# PURA (Adenylosuccinate synthetase, chloroplastic), Zea mays [C0PFA1]

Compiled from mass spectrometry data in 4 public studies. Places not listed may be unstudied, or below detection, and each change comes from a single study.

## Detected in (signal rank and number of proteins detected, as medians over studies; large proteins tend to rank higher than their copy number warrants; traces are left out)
* root: no. 440 of 1000 (3 studies, 210 to 510)
* leaf: no. 790 of 1500 (1 study)

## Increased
* leaves of popcorn maize seedlings of the osmotic-sensitive inbred line 1877-3 | PEG osmotic stress vs control in sensitive line | 1.5x (n=3)
* roots of greenhouse-grown maize plants inoculated with Andropogon virginicus soil rhizobiota | live vs autoclaved Andropogon inoculum, both under ambient moisture | 9.6x (n=3)